**Cpr49Ab Cuticular protein 49Ab, Drosophila melanogaster**

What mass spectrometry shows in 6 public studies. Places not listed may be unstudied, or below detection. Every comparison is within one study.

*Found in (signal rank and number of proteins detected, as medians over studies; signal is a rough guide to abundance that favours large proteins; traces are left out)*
* female reproductive tract: #220 of 1700 (1 study)
* whole body: #340 of 3100 (3 studies, 160 to 670)
* head: #1800 of 5300 (3 studies, 850 to 2300)